# pfdn2 (LOC100145615 protein), Xenopus tropicalis

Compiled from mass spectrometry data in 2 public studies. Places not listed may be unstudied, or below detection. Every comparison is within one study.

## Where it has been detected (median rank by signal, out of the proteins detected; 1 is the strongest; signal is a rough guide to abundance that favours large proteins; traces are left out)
- toe tip with claw	rank 1300 of 2100 (1 study)
- embryo	rank 1300 of 1900 (1 study)
- toe tip	rank 1500 of 2300 (1 study)